Yipf5 – Protein YIPF5, Rattus norvegicus [Q5XID0]

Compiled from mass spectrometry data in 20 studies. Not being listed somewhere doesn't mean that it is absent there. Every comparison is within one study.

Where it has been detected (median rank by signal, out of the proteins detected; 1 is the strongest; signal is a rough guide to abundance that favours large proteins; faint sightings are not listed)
- cultured neuronal cells [#1200 of 6300 (1 study)]
- submandibular gland [#1300 of 4700 (1 study)]
- frontal cortex [#2100 of 4800 (1 study)]
- INS-1E cells [#3100 of 10000 (1 study)]
- liver [#2100 of 4600 (3 studies, 1700 to 2200)]
- RCS cells [#1900 of 3400 (1 study)]
- trigeminal ganglion [#2700 of 4800 (1 study)]
- thymus [#2500 of 3800 (1 study)]
- kidney tubules [#3200 of 5900 (1 study)]
- glomerulus [#3400 of 6200 (1 study)]
- heart [#3800 of 6700 (1 study)]
- INS-1 cells [#3300 of 5000 (1 study)]
- spinal cord [#3600 of 5500 (2 studies, 3000 to 4200)]
- NR8383 cells [#3900 of 6000 (1 study)]
- bone marrow mesenchymal stromal cells [#4600 of 7300 (1 study)]
- primitive heart tube [#4800 of 7100 (1 study)]
- hippocampus [#5400 of 8500 (2 studies, 5000 to 5800)]

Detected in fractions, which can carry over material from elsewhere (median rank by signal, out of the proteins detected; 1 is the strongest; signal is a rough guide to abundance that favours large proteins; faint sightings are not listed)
- INS-1E cells, membranes [#1700 of 9300 (1 study)]

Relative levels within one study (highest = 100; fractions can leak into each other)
- fractions of INS-1E cells: membranes 100, nucleus 46, whole 44, cytoplasm 3

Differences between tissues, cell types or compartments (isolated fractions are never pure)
- Rattus norvegicus INS-1E cells | cytoplasm vs total lysate | 20× lower (n=3)
- Rattus norvegicus INS-1E cells | membrane fraction vs total lysate | 1.7× higher (n=3)